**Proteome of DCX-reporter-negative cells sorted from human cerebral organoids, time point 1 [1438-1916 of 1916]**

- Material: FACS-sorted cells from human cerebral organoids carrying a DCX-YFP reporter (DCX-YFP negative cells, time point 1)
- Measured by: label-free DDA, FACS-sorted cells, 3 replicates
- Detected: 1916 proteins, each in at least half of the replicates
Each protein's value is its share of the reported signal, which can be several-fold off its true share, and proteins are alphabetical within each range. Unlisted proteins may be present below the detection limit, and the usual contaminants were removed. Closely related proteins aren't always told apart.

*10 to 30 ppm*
- AAAS – Aladin
- ACOT13 – Acyl-coenzyme A thioesterase 13
- ACP2 – Lysosomal acid phosphatase
- ACTR1B – Beta-centractin
- ADD2 – Beta-adducin
- ADI1 – Acireductone dioxygenase
- ADISSP – Adipose-secreted signaling protein
- ADPRS – ADP-ribosylhydrolase ARH3
- ADRM1 – Proteasomal ubiquitin receptor ADRM1
- ADSL – Adenylosuccinate lyase
- AFDN – Afadin
- AGK – Acylglycerol kinase, mitochondrial
- AGO3/AGO2/AGO1 – Protein argonaute-3
- AHCYL1/AHCYL2 – S-adenosylhomocysteine hydrolase-like protein 1
- AIP – AH receptor-interacting protein
- AK3 – GTP:AMP phosphotransferase AK3, mitochondrial
- AKAP8 – A-kinase anchor protein 8
- AKT1 – RAC-alpha serine/threonine-protein kinase
- ALDH1A1 – Aldehyde dehydrogenase 1A1
- ALDH4A1 – Delta-1-pyrroline-5-carboxylate dehydrogenase, mitochondrial
- ALDH6A1 – Methylmalonate-semialdehyde/malonate-semialdehyde dehydrogenase [acylating], mitochondrial
- ALKBH5 – RNA demethylase ALKBH5
- ANKFY1 – Rabankyrin-5
- ANXA1 – Annexin A1
- ANXA11 – Annexin A11
- ANXA7 – Annexin A7
- AP3B1 – AP-3 complex subunit beta-1
- AQR – RNA helicase aquarius
- ARHGAP17 – Rho GTPase-activating protein 17
- ARID1A – AT-rich interactive domain-containing protein 1A
- ARL2 – ADP-ribosylation factor-like protein 2
- ARL6IP5 – PRA1 family protein 3
- ARL8B – ADP-ribosylation factor-like protein 8B
- ARPC5 – Actin-related protein 2/3 complex subunit 5
- ASAH1 – Acid ceramidase
- ASH2L – Set1/Ash2 histone methyltransferase complex subunit ASH2
- ASMTL – Probable bifunctional dTTP/UTP pyrophosphatase/methyltransferase protein
- ASPH – Aspartyl/asparaginyl beta-hydroxylase
- ATAT1 – Alpha-tubulin N-acetyltransferase 1
- ATP1A1 – Sodium/potassium-transporting ATPase subunit alpha-1
- ATP5MF – ATP synthase F(0) complex subunit f, mitochondrial
- ATP5MK – ATP synthase F(0) complex subunit k, mitochondrial
- BAG6 – Large proline-rich protein BAG6
- BCKDHA – 2-oxoisovalerate dehydrogenase subunit alpha, mitochondrial
- BPNT1 – 3'(2'),5'-bisphosphate nucleotidase 1
- BZW2 – eIF5-mimic protein 1
- C12orf57 – Protein C10
- CAPN1 – Calpain-1 catalytic subunit
- CASP6 – Caspase-6
- CBS – Cystathionine beta-synthase
- CCDC47 – PAT complex subunit CCDC47
- CCDC6 – Coiled-coil domain-containing protein 6
- CD2BP2 – CD2 antigen cytoplasmic tail-binding protein 2
- CD59 – CD59 glycoprotein
- CDC42EP4 – Cdc42 effector protein 4
- CDK1 – Cyclin-dependent kinase 1
- CHMP2A – Charged multivesicular body protein 2a
- CHORDC1 – Cysteine and histidine-rich domain-containing protein 1
- CHTOP – Chromatin target of PRMT1 protein
- CIAPIN1 – Anamorsin
- CLASP1 – CLIP-associating protein 1
- CLINT1 – Clathrin interactor 1
- CLTA – Clathrin light chain A
- CMAS – N-acylneuraminate cytidylyltransferase
- COL6A1 – Collagen alpha-1(VI) chain
- COL6A2 – Collagen alpha-2(VI) chain
- COLGALT1 – Procollagen galactosyltransferase 1
- COMMD3 – COMM domain-containing protein 3
- COX7C – Cytochrome c oxidase subunit 7C, mitochondrial
- CPS1 – Carbamoyl-phosphate synthase [ammonia], mitochondrial
- CPSF2 – Cleavage and polyadenylation specificity factor subunit 2
- CPSF3 – Cleavage and polyadenylation specificity factor subunit 3
- CRNKL1 – Crooked neck-like protein 1
- CRTAP – Cartilage-associated protein
- CRYZL1 – Quinone oxidoreductase-like protein 1
- CSNK2B – Casein kinase II subunit beta
- CSTF3 – Cleavage stimulation factor subunit 3
- CTNNA2 – Catenin alpha-2
- CTNNBL1 – Beta-catenin-like protein 1
- CTPS2 – CTP synthase 2
- CUL1 – Cullin-1
- CUL4B/CUL4A – Cullin-4B
- CUL5 – Cullin-5
- CYRIB – CYFIP-related Rac1 interactor B
- DCTD – Deoxycytidylate deaminase
- DCUN1D1 – DCN1-like protein 1
- DDRGK1 – DDRGK domain-containing protein 1
- DDX18 – ATP-dependent RNA helicase DDX18
- DDX27 – Probable ATP-dependent RNA helicase DDX27
- DES – Desmin
- DHX38 – Pre-mRNA-splicing factor ATP-dependent RNA helicase PRP16
- DIS3 – Exosome complex exonuclease RRP44
- DLAT – Dihydrolipoyllysine-residue acetyltransferase component of pyruvate dehydrogenase complex, mitochondrial
- DLGAP4 – Disks large-associated protein 4
- DNAJC7 – DnaJ homolog subfamily C member 7
- DNMT1 – DNA (cytosine-5)-methyltransferase 1
- DNMT3A – DNA (cytosine-5)-methyltransferase 3A
- DNPH1 – 5-hydroxymethyl-dUMP N-hydrolase
- DR1 – Protein Dr1
- DUSP3 – Dual specificity protein phosphatase 3
- DYNC1LI1 – Cytoplasmic dynein 1 light intermediate chain 1
- EHMT2 – Histone-lysine N-methyltransferase EHMT2
- EIF1B – Eukaryotic translation initiation factor 1b
- EIF2AK2 – Interferon-induced, double-stranded RNA-activated protein kinase
- EIF2S2 – Eukaryotic translation initiation factor 2 subunit 2
- EIF3J – Eukaryotic translation initiation factor 3 subunit J
- EIF4B – Eukaryotic translation initiation factor 4B
- ELAVL4 – ELAV-like protein 4
- EMC1 – ER membrane protein complex subunit 1
- ENSA/ARPP19 – Alpha-endosulfine
- EPB41L2 – Band 4.1-like protein 2
- EPB41L3 – Band 4.1-like protein 3
- EPHX1 – Epoxide hydrolase 1
- ERLIN1 – Erlin-1
- ESCO1 – N-acetyltransferase ESCO1
- EXOSC4 – Exosome complex component RRP41
- FAHD1 – Oxaloacetate tautomerase FAHD1, mitochondrial
- FDXR – NADPH:adrenodoxin oxidoreductase, mitochondrial
- FERMT2 – Fermitin family homolog 2
- FIP1L1 – Pre-mRNA 3'-end-processing factor FIP1
- FKBP7 – Peptidyl-prolyl cis-trans isomerase FKBP7
- FKBP9 – Peptidyl-prolyl cis-trans isomerase FKBP9
- GAA – Lysosomal alpha-glucosidase
- GABARAPL2 – Gamma-aminobutyric acid receptor-associated protein-like 2
- GALK1 – Galactokinase
- GAP43 – Neuromodulin
- GATAD2A – Transcriptional repressor p66-alpha
- GFAP – Glial fibrillary acidic protein
- GINS4 – DNA replication complex GINS protein SLD5
- GLB1 – Beta-galactosidase
- GMPPB – Mannose-1-phosphate guanylyltransferase catalytic subunit beta
- GNAO1 – Guanine nucleotide-binding protein G(o) subunit alpha
- GNPDA1 – Glucosamine-6-phosphate deaminase 1
- GORASP2 – Golgi reassembly-stacking protein 2
- GPD2 – Glycerol-3-phosphate dehydrogenase, mitochondrial
- GPX8 – Probable glutathione peroxidase 8
- GRPEL1 – GrpE protein homolog 1, mitochondrial
- GSTO1 – Glutathione S-transferase omega-1
- GUK1 – Guanylate kinase
- GYS1 – Glycogen [starch] synthase, muscle
- HEXB – Beta-hexosaminidase subunit beta
- HIBADH – 3-hydroxyisobutyrate dehydrogenase, mitochondrial
- HIP1 – Huntingtin-interacting protein 1
- HK2 – Hexokinase-2
- HMG20A – High mobility group protein 20A
- HMGA2 – High mobility group protein HMGI-C
- HMGN2/HMGN3 – Non-histone chromosomal protein HMG-17
- HOOK3 – Protein Hook homolog 3
- HSPA13 – Heat shock 70 kDa protein 13
- IFT25 – Intraflagellar transport protein 25 homolog
- IGF2R – Cation-independent mannose-6-phosphate receptor
- IMPA1 – Inositol monophosphatase 1
- INA – Alpha-internexin
- IRGQ – Immunity-related GTPase family Q protein
- ISOC2 – Isochorismatase domain-containing protein 2
- ITGB1 – Integrin beta-1
- KIF5C/KIF5A – Kinesin heavy chain isoform 5C
- LAMP2 – Lysosome-associated membrane glycoprotein 2
- LAMTOR1 – Ragulator complex protein LAMTOR1
- LANCL1 – Glutathione S-transferase LANCL1
- LARP1 – La-related protein 1
- LETM1 – Mitochondrial proton/calcium exchanger protein
- LGALS3BP – Galectin-3-binding protein
- LIG1 – DNA ligase 1
- LIG3 – DNA ligase 3
- LIMA1 – LIM domain and actin-binding protein 1
- LNPK – Endoplasmic reticulum junction formation protein lunapark
- LRRC40 – Leucine-rich repeat-containing protein 40
- LSM14B – Protein LSM14 homolog B
- LUC7L – Putative RNA-binding protein Luc7-like 1
- M0QYT0 – RRM domain-containing protein
- MACF1 – Microtubule-actin cross-linking factor 1, isoforms 1/2/3/4/5
- MACROD1 – ADP-ribose glycohydrolase MACROD1
- MAP1A – Microtubule-associated protein 1A
- MAP1S – Microtubule-associated protein 1S
- MAP4K4 – Mitogen-activated protein kinase kinase kinase kinase 4
- MAP7D1 – MAP7 domain-containing protein 1
- MAPT – Microtubule-associated protein tau
- MBD1 – Methyl-CpG-binding domain protein 1
- MEAK7 – MTOR-associated protein MEAK7
- MECP2 – Methyl-CpG-binding protein 2
- MEIS2/MEIS1/MEIS3P1/… – Homeobox protein Meis2
- MESD – LRP chaperone MESD
- MGMT – Methylated-DNA--protein-cysteine methyltransferase
- MINPP1 – Multiple inositol polyphosphate phosphatase 1
- MKI67 – Proliferation marker protein Ki-67
- MMUT – Methylmalonyl-CoA mutase, mitochondrial
- MOB1B/MOB1A – MOB kinase activator 1B
- MPI – Mannose-6-phosphate isomerase
- MRPL15 – Large ribosomal subunit protein uL15m
- MRPL21 – Large ribosomal subunit protein bL21m
- MTCH2 – Mitochondrial carrier homolog 2
- MTR – Methionine synthase
- MTX1 – Metaxin-1
- MTX2 – Metaxin-2
- MYBBP1A – Myb-binding protein 1A
- MYO1B – Unconventional myosin-Ib
- NADK2 – NAD kinase 2, mitochondrial
- NAGK – N-acetyl-D-glucosamine kinase
- NCAM1 – Neural cell adhesion molecule 1
- NCBP1 – Nuclear cap-binding protein subunit 1
- NCLN – BOS complex subunit NCLN
- NCOA5 – Nuclear receptor coactivator 5
- NCSTN – Nicastrin
- NDUFA5 – NADH dehydrogenase [ubiquinone] 1 alpha subcomplex subunit 5
- NDUFA8 – NADH dehydrogenase [ubiquinone] 1 alpha subcomplex subunit 8
- NDUFB9 – NADH dehydrogenase [ubiquinone] 1 beta subcomplex subunit 9
- NDUFS2 – NADH dehydrogenase [ubiquinone] iron-sulfur protein 2, mitochondrial
- NDUFS6 – NADH dehydrogenase [ubiquinone] iron-sulfur protein 6, mitochondrial
- NFYC – Nuclear transcription factor Y subunit gamma
- NIPSNAP2 – Protein NipSnap homolog 2
- NIT1 – Deaminated glutathione amidase
- NNT – NAD(P) transhydrogenase, mitochondrial
- NOSIP – Nitric oxide synthase-interacting protein
- NTPCR – Cancer-related nucleoside-triphosphatase
- NUBP2 – Cytosolic Fe-S cluster assembly factor NUBP2
- NUCB2 – Nucleobindin-2
- NUDT16 – U8 snoRNA-decapping enzyme
- NUDT16L1 – Tudor-interacting repair regulator protein
- NUP107 – Nuclear pore complex protein Nup107
- NUP160 – Nuclear pore complex protein Nup160
- NUP188 – Nucleoporin NUP188
- NUP205 – Nuclear pore complex protein Nup205
- NUP214 – Nuclear pore complex protein Nup214
- NUP43 – Nucleoporin Nup43
- NUP54 – Nucleoporin p54
- NUP88 – Nuclear pore complex protein Nup88
- NUP98 – Nuclear pore complex protein Nup98-Nup96
- OCIAD1 – OCIA domain-containing protein 1
- OGT – UDP-N-acetylglucosamine--peptide N-acetylglucosaminyltransferase 110 kDa subunit
- OSBP – Oxysterol-binding protein 1
- OSBPL8 – Oxysterol-binding protein-related protein 8
- OXSR1 – Serine/threonine-protein kinase OSR1
- P3H1 – Prolyl 3-hydroxylase 1
- PACSIN2 – Protein kinase C and casein kinase substrate in neurons protein 2
- PAF1 – RNA polymerase II-associated factor 1 homolog
- PAIP1 – Polyadenylate-binding protein-interacting protein 1
- PALM – Paralemmin-1
- PBRM1 – Protein polybromo-1
- PC – Pyruvate carboxylase, mitochondrial
- PCCB – Propionyl-CoA carboxylase beta chain, mitochondrial
- PCYOX1L – Prenylcysteine oxidase 1-like
- PCYT1A/PCYT1B – Choline-phosphate cytidylyltransferase A
- PDLIM3 – PDZ and LIM domain protein 3
- PDLIM5 – PDZ and LIM domain protein 5
- PELP1 – Proline-, glutamic acid- and leucine-rich protein 1
- PEPD – Xaa-Pro dipeptidase
- PHF10 – PHD finger protein 10
- PHIP – PH-interacting protein
- PIGK – GPI-anchor transamidase
- PIR – Pirin
- PITPNB – Phosphatidylinositol transfer protein beta isoform
- PLS3 – Plastin-3
- PMPCA – Mitochondrial-processing peptidase subunit alpha
- POFUT2 – GDP-fucose protein O-fucosyltransferase 2
- POGZ – Pogo transposable element with ZNF domain
- POLD1 – DNA polymerase delta catalytic subunit
- POLR1C – DNA-directed RNA polymerases I and III subunit RPAC1
- POLR2G – DNA-directed RNA polymerase II subunit RPB7
- POLR2I – DNA-directed RNA polymerase II subunit RPB9
- PON2 – Serum paraoxonase/arylesterase 2
- PPIL3 – Peptidyl-prolyl cis-trans isomerase-like 3
- PPIL4 – Peptidyl-prolyl cis-trans isomerase-like 4
- PPP1R7 – Protein phosphatase 1 regulatory subunit 7
- PPP2R5C/PPP2R5E/PPP2R5D – Serine/threonine-protein phosphatase 2A 56 kDa regulatory subunit gamma isoform
- PPP3CB/PPP3CA – Serine/threonine-protein phosphatase 2B catalytic subunit beta isoform
- PPP4R3A – Serine/threonine-protein phosphatase 4 regulatory subunit 3A
- PPP6C – Serine/threonine-protein phosphatase 6 catalytic subunit
- PRKAR2A – cAMP-dependent protein kinase type II-alpha regulatory subunit
- PRPF3 – U4/U6 small nuclear ribonucleoprotein Prp3
- PRRX1 – Paired mesoderm homeobox protein 1
- PSMG1 – Proteasome assembly chaperone 1
- PTPA – Serine/threonine-protein phosphatase 2A activator
- PTPN1 – Tyrosine-protein phosphatase non-receptor type 1
- PTPN11 – Tyrosine-protein phosphatase non-receptor type 11
- PWP2 – Periodic tryptophan protein 2 homolog
- PYGM – Glycogen phosphorylase, muscle form
- QDPR – Dihydropteridine reductase
- QRICH1 – Transcriptional regulator QRICH1
- RBFOX1/RBFOX2 – RNA binding protein fox-1 homolog 1
- RBM10 – RNA-binding protein 10
- RBM15B – Putative RNA-binding protein 15B
- RBM4B – RNA-binding protein 4B
- RBX1 – E3 ubiquitin-protein ligase RBX1
- RCOR2 – REST corepressor 2
- RFC1 – Replication factor C subunit 1
- RNMT – mRNA cap guanine-N(7) methyltransferase
- RNPEP – Aminopeptidase B
- RPE/RPEL1 – Ribulose-phosphate 3-epimerase
- RRP1B – Ribosomal RNA processing protein 1 homolog B
- RSL1D1 – Ribosomal L1 domain-containing protein 1
- RTF1 – RNA polymerase-associated protein RTF1 homolog
- RUFY3 – Protein RUFY3
- SAP30BP – SAP30-binding protein
- SARS2 – Serine--tRNA ligase, mitochondrial
- SCAF8 – SR-related and CTD-associated factor 8
- SCAMP1 – Secretory carrier-associated membrane protein 1
- SEC61A1 – Protein transport protein Sec61 subunit alpha isoform 1
- SEH1L – Nucleoporin SEH1
- SERPINB6 – Serpin B6
- SERPINB9 – Serpin B9
- SETDB1 – Histone-lysine N-methyltransferase SETDB1
- SF3B4 – Splicing factor 3B subunit 4
- SH3GL1 – Endophilin-A2
- SH3GLB2 – Endophilin-B2
- SH3PXD2B – SH3 and PX domain-containing protein 2B
- SIN3A – Paired amphipathic helix protein Sin3a
- SLC1A3 – Excitatory amino acid transporter 1
- SLC25A4 – ADP/ATP translocase 1
- SMARCA1 – SWI/SNF-related matrix-associated actin-dependent regulator of chromatin subfamily A member 1
- SNAPIN – SNARE-associated protein Snapin
- SNCA – Alpha-synuclein
- SNCG – Gamma-synuclein
- SNX5 – Sorting nexin-5
- SPARC – SPARC
- SPCS2 – Signal peptidase complex subunit 2
- SRPRB – Signal recognition particle receptor subunit beta
- SSBP2/SSBP3 – Single-stranded DNA-binding protein 2
- SSR1 – Translocon-associated protein subunit alpha
- SSU72 – RNA polymerase II subunit A C-terminal domain phosphatase SSU72
- STAG2 – Cohesin subunit SA-2
- STAM/STAM2 – Signal transducing adapter molecule 1
- STAU1 – Double-stranded RNA-binding protein Staufen homolog 1
- STK26 – Serine/threonine-protein kinase 26
- STT3B – Dolichyl-diphosphooligosaccharide--protein glycosyltransferase subunit STT3B
- STUB1 – E3 ubiquitin-protein ligase CHIP
- STX7 – Syntaxin-7
- SUCLG1 – Succinate--CoA ligase [ADP/GDP-forming] subunit alpha, mitochondrial
- SUPT4H1 – Transcription elongation factor SPT4
- SUPT6H – Transcription elongation factor SPT6
- SURF4 – Surfeit locus protein 4
- TAB1 – TGF-beta-activated kinase 1 and MAP3K7-binding protein 1
- TBC1D13 – TBC1 domain family member 13
- TBCE – Tubulin-specific chaperone E
- TCOF1 – Treacle protein
- TERF2IP – Telomeric repeat-binding factor 2-interacting protein 1
- TEX10 – Testis-expressed protein 10
- TFCP2 – Alpha-globin transcription factor CP2
- THOC2 – THO complex subunit 2
- THY1 – Thy-1 membrane glycoprotein
- TIMM8A – Mitochondrial import inner membrane translocase subunit Tim8 A
- TLE1/TLE2/TLE4 – Transducin-like enhancer protein 1
- TM9SF3 – Transmembrane 9 superfamily member 3
- TM9SF4 – Transmembrane 9 superfamily member 4
- TMA16 – Translation machinery-associated protein 16
- TMEM263 – Transmembrane protein 263
- TOMM34 – Mitochondrial import receptor subunit TOM34
- TOR1AIP1 – Torsin-1A-interacting protein 1
- TRAPPC3 – Trafficking protein particle complex subunit 3
- TRIM33 – E3 ubiquitin-protein ligase TRIM33
- TRIP12 – E3 ubiquitin-protein ligase TRIP12
- TRMT10C – tRNA methyltransferase 10 homolog C
- TST – Thiosulfate sulfurtransferase
- TTC9C – Tetratricopeptide repeat protein 9C
- TUBB4A – Tubulin beta-4A chain
- TUBG2/TUBG1 – Tubulin gamma-2 chain
- UBE2O – (E3-independent) E2 ubiquitin-conjugating enzyme
- UBE3A – Ubiquitin-protein ligase E3A
- UBLCP1 – Ubiquitin-like domain-containing CTD phosphatase 1
- UBR7 – Putative E3 ubiquitin-protein ligase UBR7
- UFL1 – E3 UFM1-protein ligase 1
- USP47 – Ubiquitin carboxyl-terminal hydrolase 47
- VPS25 – Vacuolar protein-sorting-associated protein 25
- VPS29 – Vacuolar protein sorting-associated protein 29
- VPS4A – Vacuolar protein sorting-associated protein 4A
- WBP11 – WW domain-binding protein 11
- WDR3 – WD repeat-containing protein 3
- WLS – Protein wntless homolog
- XPOT – Exportin-T
- YTHDF1/YTHDF3 – YTH domain-containing family protein 1
- ZC3HAV1L – Zinc finger CCCH-type antiviral protein 1-like
- ZMYND8 – MYND-type zinc finger-containing chromatin reader ZMYND8
- ZNF423 – Zinc finger protein 423
- ZRANB2 – Zinc finger Ran-binding domain-containing protein 2
- ZW10 – Centromere/kinetochore protein zw10 homolog
- ZYX – Zyxin

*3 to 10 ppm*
- ACAD9 – Complex I assembly factor ACAD9, mitochondrial
- AIFM1 – Apoptosis-inducing factor 1, mitochondrial
- ANXA4 – Annexin A4
- AP2M1 – AP-2 complex subunit mu
- BRCC3 – Lys-63-specific deubiquitinase BRCC36
- CARS1 – Cysteine--tRNA ligase, cytoplasmic
- CEP170 – Centrosomal protein of 170 kDa
- CHP1 – Calcineurin B homologous protein 1
- CLIP2 – CAP-Gly domain-containing linker protein 2
- CMBL – Carboxymethylenebutenolidase homolog
- COL1A2 – Collagen alpha-2(I) chain
- CRYM – Ketimine reductase mu-crystallin
- CSTF2/CSTF2T – Cleavage stimulation factor subunit 2
- CYP51A1 – Lanosterol 14-alpha demethylase
- DCLK2 – Serine/threonine-protein kinase DCLK2
- DDX3Y – ATP-dependent RNA helicase DDX3Y
- DNAJC10 – DnaJ homolog subfamily C member 10
- EIF4E2 – Eukaryotic translation initiation factor 4E type 2
- ELAC2 – Zinc phosphodiesterase ELAC protein 2
- EMG1 – Ribosomal RNA small subunit methyltransferase NEP1
- EPB41 – Protein 4.1
- ERAP1 – Endoplasmic reticulum aminopeptidase 1
- ETHE1 – Persulfide dioxygenase ETHE1, mitochondrial
- FSD1 – Fibronectin type III and SPRY domain-containing protein 1
- FTH1 – Ferritin heavy chain
- GATM – Glycine amidinotransferase, mitochondrial
- GCDH – Glutaryl-CoA dehydrogenase, mitochondrial
- GGCT – Gamma-glutamylcyclotransferase
- GNG2 – Guanine nucleotide-binding protein G(I)/G(S)/G(O) subunit gamma-2
- GTF3C1 – General transcription factor 3C polypeptide 1
- GTF3C4 – General transcription factor 3C polypeptide 4
- HDHD5 – Haloacid dehalogenase-like hydrolase domain-containing 5
- HMGCL – Hydroxymethylglutaryl-CoA lyase, mitochondrial
- HSPBP1 – Hsp70-binding protein 1
- ILVBL – 2-hydroxyacyl-CoA lyase 2
- INTS3 – Integrator complex subunit 3
- IPO4 – Importin-4
- ISCA2 – Iron-sulfur cluster assembly 2 homolog, mitochondrial
- IVD – Isovaleryl-CoA dehydrogenase, mitochondrial
- KIF21A – Kinesin-like protein KIF21A
- KLC4 – Kinesin light chain 4
- LGALS3 – Galectin-3
- MAD1L1 – Mitotic spindle assembly checkpoint protein MAD1
- MAN2B1 – Lysosomal alpha-mannosidase
- MAPK14 – Mitogen-activated protein kinase 14
- MICAL1 – [F-actin]-monooxygenase MICAL1
- MRC2 – C-type mannose receptor 2
- MRPL19 – Large ribosomal subunit protein bL19m
- MRPL39 – Large ribosomal subunit protein mL39
- MTDH – Protein LYRIC
- MYO6 – Unconventional myosin-VI
- NEFM – Neurofilament medium polypeptide
- NELFB – Negative elongation factor B
- NUP85 – Nuclear pore complex protein Nup85
- OXCT1 – Succinyl-CoA:3-ketoacid coenzyme A transferase 1, mitochondrial
- P3H3 – Prolyl 3-hydroxylase 3
- P4HA2 – Prolyl 4-hydroxylase subunit alpha-2
- PAX6 – Paired box protein Pax-6
- PCBD1 – Pterin-4-alpha-carbinolamine dehydratase
- PCP4 – Calmodulin regulator protein PCP4
- PDCL3 – Phosducin-like protein 3
- PDIA5 – Protein disulfide-isomerase A5
- PITHD1 – PITH domain-containing protein 1
- PLOD2 – Procollagen-lysine,2-oxoglutarate 5-dioxygenase 2
- POLD3 – DNA polymerase delta subunit 3
- POLDIP2 – Polymerase delta-interacting protein 2
- POLR2C – DNA-directed RNA polymerase II subunit RPB3
- PREPL – Prolyl endopeptidase-like
- PRRX2 – Paired mesoderm homeobox protein 2
- PSME3IP1 – PSME3-interacting protein
- PUS7 – Pseudouridylate synthase 7 homolog
- RAB3GAP1 – Rab3 GTPase-activating protein catalytic subunit
- RAP1GDS1 – Rap1 GTPase-GDP dissociation stimulator 1
- RTN1 – Reticulon-1
- SCRIB/LRRC1 – Protein scribble homolog
- SEC63 – Translocation protein SEC63 homolog
- SEPTIN10 – Septin-10
- SEPTIN3 – Neuronal-specific septin-3
- SEPTIN8 – Septin-8
- SHPK – Sedoheptulokinase
- SLC35A4 – SLC35A4 upstream open reading frame protein
- SMS – Spermine synthase
- SRC – Proto-oncogene tyrosine-protein kinase Src
- SRSF12 – Serine/arginine-rich splicing factor 12
- STAT3 – Signal transducer and activator of transcription 3
- STT3A – Dolichyl-diphosphooligosaccharide--protein glycosyltransferase subunit STT3A
- SYMPK – Symplekin
- TBL3 – Transducin beta-like protein 3
- TNKS1BP1 – 182 kDa tankyrase-1-binding protein
- TNPO3 – Transportin-3
- TOLLIP – Toll-interacting protein
- TOMM22 – Mitochondrial import receptor subunit TOM22 homolog
- TOMM40 – Mitochondrial import receptor subunit TOM40 homolog
- TPM2 – Tropomyosin beta chain
- TSG101 – Tumor susceptibility gene 101 protein
- UBR4 – E3 ubiquitin-protein ligase UBR4
- USO1 – General vesicular transport factor p115
- USP9X/USP9Y – Ubiquitin carboxyl-terminal hydrolase 9X
- VIRMA – Protein virilizer homolog
- VPS26B – Vacuolar protein sorting-associated protein 26B
- YKT6 – Synaptobrevin homolog YKT6
- ZCCHC3 – Zinc finger CCHC domain-containing protein 3

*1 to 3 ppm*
- NEFL – Neurofilament light polypeptide